== Plasma metabolites of WSB/EiJ mice during acute Plasmodium chabaudi infection (rows 1–323 of 646) ==

WSB/EiJ is an inbred strain derived from wild Mus musculus domesticus. In this strain, malaria severity peaks later than in the other strains studied. Female WSB/EiJ mice were infected with Plasmodium chabaudi, and plasma was collected over a longer window of acute infection than for the other strains, with all days combined here.

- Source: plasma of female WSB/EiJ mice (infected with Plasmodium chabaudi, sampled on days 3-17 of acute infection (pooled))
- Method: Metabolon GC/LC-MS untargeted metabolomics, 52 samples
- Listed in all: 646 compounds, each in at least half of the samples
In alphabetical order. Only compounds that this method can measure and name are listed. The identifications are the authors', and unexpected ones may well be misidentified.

metabolite	detected in
1,2,3-Benzenetriol sulfate	52/52
1,5-Anhydroglucitol	52/52
1-Carboxyethylisoleucine	51/52
1-Carboxyethylleucine	52/52
1-Carboxyethylphenylalanine	52/52
1-Carboxyethyltyrosine	52/52
1-Carboxyethylvaline	52/52
1-Methyl-4-imidazoleacetic acid	52/52
1-Methyl-5-imidazoleacetic acid	52/52
1-Methyladenosine	52/52
1-Methylhistamine	52/52
1-Methylhistidine	51/52
1-Methylinosine	31/52
1-Methylnicotinamide	52/52
1-Pyrroline-5-carboxylic acid	35/52
1-Ribosylimidazoleacetic acid (tentative)	52/52
12,13-DiHOME	52/52
12-HEPE	52/52
12-HETE	52/52
12-HHTrE	45/52
13-HODE or 9-HODE	43/52
14-HDoHE or 17-HDoHE	52/52
16-Hydroxypalmitic acid	52/52
18-Methylnonadecanoic acid	50/52
2'-Deoxycytidine	52/52
2'-Deoxyuridine	52/52
2'-O-Methylcytidine	52/52
2'-O-Methyluridine	52/52
2,3-Dihydroxy-5-methylthio-4-pentenoic acid (tentative)	52/52
2,3-Dihydroxyisovaleric acid	43/52
2,6-Dihydroxybenzoic acid	52/52
2-(4-Hydroxyphenyl)propionic acid	48/52
2-Aminoadipic acid	41/52
2-Aminoheptanoic acid	48/52
2-Aminooctanoic acid	52/52
2-Aminophenol sulfate	52/52
2-Butenoylglycine	51/52
2-Hydroxy-3-methylvaleric acid	52/52
2-Hydroxyadipic acid	33/52
2-Hydroxybutyric acid or 2-Hydroxyisobutyric acid	52/52
2-Hydroxydecanoic acid	52/52
2-Hydroxyglutaric acid	52/52
2-Hydroxyisocaproic acid	47/52
2-Hydroxyisovaleric acid	52/52
2-Hydroxylauric acid	52/52
2-Hydroxyoctanoic acid	52/52
2-Hydroxypalmitic acid	47/52
2-Hydroxyphenylacetic acid	52/52
2-Isopropylmalic acid	50/52
2-Methylbutyrylglycine	47/52
2-Oxindole-3-acetic acid	52/52
2-Oxoadipic acid	52/52
2-Oxoarginine (tentative)	52/52
2-Oxoglutaric acid	52/52
3,4-Dihydroxybutyric acid	52/52
3-(3-Hydroxyphenyl)propionic acid	48/52
3-(3-Hydroxyphenyl)propionic acid sulfate	52/52
3-(4-Hydroxyphenyl)lactic acid	52/52
3-(4-Hydroxyphenyl)propionic acid	49/52
3-Hydroxy-2-ethylpropionic acid	52/52
3-Hydroxy-3-methylglutaric acid	52/52
3-Hydroxyadipic acid (tentative)	52/52
3-Hydroxybutyric acid	49/52
3-Hydroxycinnamic acid sulfate	35/52
3-Hydroxydecanoic acid	52/52
3-Hydroxydodecanoic acid	52/52
3-Hydroxyhexadecanoic acid	48/52
3-Hydroxyhexanoic acid	52/52
3-Hydroxyisobutyric acid	36/52
3-Hydroxyisovaleric acid	52/52
3-Hydroxyoctanoic acid	52/52
3-Hydroxyoleic acid (tentative)	52/52
3-Hydroxypropylmercapturic acid	51/52
3-Hydroxystearic acid	52/52
3-Hydroxytetradecanoic acid	52/52
3-Methoxytyrosine	49/52
3-Methyl-2-oxobutanoic acid	52/52
3-Methyl-2-oxopentanoic acid	52/52
3-Methylcrotonylglycine	52/52
3-Methylglutaconic acid	52/52
3-Methylhistidine	52/52
3-Phosphoglyceric acid	52/52
3-Ureidoisobutyric acid	33/52
4-Acetamidobutanoic acid	52/52
4-Guanidinobutanoic acid	52/52
4-Hydroxybutyric acid	52/52
4-Hydroxycinnamic acid	33/52
4-Hydroxycinnamic acid sulfate	48/52
4-Hydroxyhippuric acid	47/52
4-Hydroxyphenylacetic acid	27/52
4-Hydroxyphenylacetic acid sulfate	52/52
4-Hydroxyphenylpyruvic acid	52/52
4-Methyl-2-oxopentanoic acid	52/52
4-Methylcatechol sulfate	52/52
4-Methylhexanoylglycine	30/52
4-Pyridoxic acid	52/52
4-Vinylphenol sulfate	34/52
5'-Methylthioadenosine	52/52
5,6-Dihydrouracil	52/52
5,6-Dihydrouridine	52/52
5-Hydroxyhexanoic acid	52/52
5-Hydroxyindoleacetic acid	52/52
5-Methyl-2'-deoxycytidine	51/52
5-Methylcytidine	39/52
5-Methyluridine	52/52
6-Hydroxyindole sulfate	52/52
7-Methylguanine	52/52
7alpha-Hydroxy-3-oxo-4-cholestenoic acid	52/52
9,10-DiHOME	52/52
Adenine	45/52
Adenosine	43/52
Adipic acid	45/52
ADMA or SDMA	52/52
ADP-ribose	52/52
Alanine	52/52
Allantoin	52/52
alpha-Ketoglutaramate (tentative)	51/52
alpha-Tocopherol	52/52
AMP	52/52
Anserine	52/52
Arabinose	34/52
Arabitol or Xylitol	52/52
Arabonic acid or Xylonic acid	52/52
Arachidonic acid	52/52
Arginine	52/52
Argininic acid (tentative)	32/52
Asparagine	52/52
Aspartic acid	52/52
Azelaic acid	52/52
Benzoic acid	52/52
beta-Muricholic acid	52/52
beta-Sitosterol	52/52
Betaine	52/52
Bilirubin	31/52
Bilirubin (tentative)	52/52
Biliverdin	52/52
Biopterin	47/52
Butyrylglycine	52/52
C-Glycosyltryptophan	52/52
Caffeic acid sulfate	49/52
cAMP	52/52
Campesterol	52/52
CAR 10:0	52/52
CAR 10:1	50/52
CAR 12:0	52/52
CAR 12:1	52/52
CAR 14:0	52/52
CAR 14:1 (tentative)	52/52
CAR 15:0 (tentative)	52/52
CAR 16:0	52/52
CAR 16:0;OH	52/52
CAR 16:1 (tentative)	52/52
CAR 17:0 (tentative)	52/52
CAR 18:0	52/52
CAR 18:0;DC (tentative)	26/52
CAR 18:1	52/52
CAR 18:1;DC (tentative)	52/52
CAR 18:1;OH	52/52
CAR 18:2 (tentative)	52/52
CAR 18:3 (tentative)	47/52
CAR 20:0 (tentative)	52/52
CAR 20:1 (tentative)	52/52
CAR 20:2 (tentative)	52/52
CAR 20:3 (tentative)	40/52
CAR 20:4	45/52
CAR 22:0 (tentative)	52/52
CAR 22:1 (tentative)	48/52
CAR 24:0 (tentative)	52/52
CAR 24:1 (tentative)	49/52
CAR 2:0	52/52
CAR 3:0	52/52
CAR 3:0;DC	33/52
CAR 4:0	52/52
CAR 4:0;OH	52/52
CAR 5:0	52/52
CAR 5:0;DC	51/52
CAR 6:0	51/52
CAR 6:0;DC	52/52
CAR 6:0;OH	52/52
CAR 8:0	52/52
Carboxyethyl-GABA	46/52
Carnitine	52/52
Carnosine	52/52
Carotene diol	52/52
Catechol sulfate	52/52
Cer 17:1;O2/16:0 (tentative)	52/52
Cer 18:0;O2/16:0	52/52
Cer 18:1;O2/16:0	52/52
Cer 18:1;O2/17:0 (tentative)	30/52
Cer 18:1;O2/18:0 (tentative)	52/52
Cer 18:1;O2/24:2 (tentative)	52/52
Cer 18:2;O2/22:0 (tentative)	52/52
Cer 38:1;O2 (tentative)	52/52
Cer 40:2;O2 (tentative)	52/52
Cholest-4-en-3-one	52/52
Cholesterol	52/52
Cholic acid	52/52
Choline	52/52
Citric acid	52/52
Citrulline	52/52
CMPF (tentative)	47/52
Corticosterone	52/52
Creatine	52/52
Creatinine	52/52
Cysteine	52/52
Cysteine-glutathione disulfide	52/52
Cystine	52/52
Cytidine	52/52
Cytosine	45/52
Daidzein	37/52
Daidzein 7-O-glucuronide	40/52
Daidzein sulfate	52/52
Deoxycarnitine	52/52
Deoxycholic acid	52/52
DG 14:0_18:1 or DG 16:0_16:1 (tentative)	45/52
DG 16:0_18:1 (tentative)	52/52
DG 16:0_18:2 (tentative)	52/52
DG 16:0_18:3 (tentative)	51/52
DG 16:0_20:4 (tentative)	52/52
DG 16:1_18:2 (tentative)	52/52
DG 16:1_18:2 or DG 16:0_18:3 (tentative)	52/52
DG 16:1_20:4 (tentative)	49/52
DG 18:0/20:4 (tentative)	52/52
DG 18:0_18:2 (tentative)	52/52
DG 18:1_18:1 (tentative)	52/52
DG 18:1_18:2	52/52
DG 18:1_20:4 (tentative)	52/52
DG 18:2_18:2 (tentative)	52/52
DG 18:2_18:3 (tentative)	52/52
DG 18:2_20:4 (tentative)	52/52
DG 18:2_22:6 (tentative)	52/52
DHA	52/52
Dihydrobiopterin	52/52
Dihydrocaffeic acid sulfate	42/52
Dihydroorotic acid	52/52
Dimethyl sulfone	29/52
Dimethylglycine	52/52
Docosanedioic acid	52/52
Dodecanedioic acid	52/52
Eicosanedioic acid	52/52
EPA	52/52
Ergothioneine	52/52
Erythritol	27/52
Erythronic acid (tentative)	52/52
Ethyl glucuronide	33/52
Ethylmalonic acid	52/52
FA 10:0	52/52
FA 10:1 (tentative)	52/52
FA 11:1	52/52
FA 12:0	52/52
FA 12:1	38/52
FA 12:2 (tentative)	52/52
FA 14:1	52/52
FA 14:2 (tentative)	52/52
FA 16:1;DC (tentative)	52/52
FA 16:2	52/52
FA 17:0	52/52
FA 17:1	52/52
FA 18:3	52/52
FA 19:0	52/52
FA 19:1	52/52
FA 20:0	52/52
FA 20:1	52/52
FA 20:2	52/52
FA 20:3	52/52
FA 22:1	52/52
FA 22:2	52/52
FA 22:3	38/52
FA 22:4	52/52
FA 22:5	52/52
FA 24:6	52/52
FA 6:0	52/52
FA 7:1;DC (tentative)	48/52
FA 8:0	52/52
FAD	52/52
Ferulic acid	28/52
Ferulic acid 4-sulfate	52/52
Fructose	32/52
Fumaric acid	52/52
Galactonic acid	42/52
gamma-Glutamyl-epsilon-lysine	35/52
gamma-Glutamylalanine	33/52
gamma-Glutamylcitrulline (tentative)	52/52
gamma-Glutamylglutamic acid	52/52
gamma-Glutamylglutamine	52/52
gamma-Glutamylglycine	52/52
gamma-Glutamylisoleucine (tentative)	52/52
gamma-Glutamylleucine	52/52
gamma-Glutamyllysine	52/52
gamma-Glutamylmethionine	52/52
gamma-Glutamylphenylalanine	50/52
gamma-Glutamylthreonine	52/52
gamma-Glutamyltryptophan	52/52
gamma-Glutamyltyrosine	52/52
gamma-Glutamylvaline	52/52
gamma-Tocopherol or beta-Tocopherol	52/52
Genistein glucuronide (tentative)	40/52
Genistein sulfate (tentative)	52/52
Gentisic acid	44/52
Gluconic acid	50/52
Glucose	52/52
Glucuronic acid	52/52
Glutamic acid	52/52
Glutamine	52/52
Glutaric acid	52/52
Glutathione disulfide	52/52
Glyceric acid	52/52
Glycerol	52/52
Glycerol 3-phosphate	52/52
Glycerophosphocholine	52/52
Glycerophosphoethanolamine	52/52
Glycerophosphoglycerol	52/52
Glycine	52/52
Glycitein sulfate	45/52
Glycolic acid	48/52
Guanidoacetic acid	52/52
Gulonic acid (tentative)	52/52
Heme	52/52
Hercynine (tentative)	48/52
Hexadecanedioic acid	52/52
Hexanoylglycine	52/52
HexCer 18:1;O2/16:0	52/52
HexCer 18:1;O2/18:0	52/52

Heme, biliverdin, kynurenine and itaconic acid are among the compounds detected, all of which relate to red-cell turnover and the inflammatory response to blood-stage infection. Because the sampling window is wide, the pooled list mixes early infection with the later severe phase.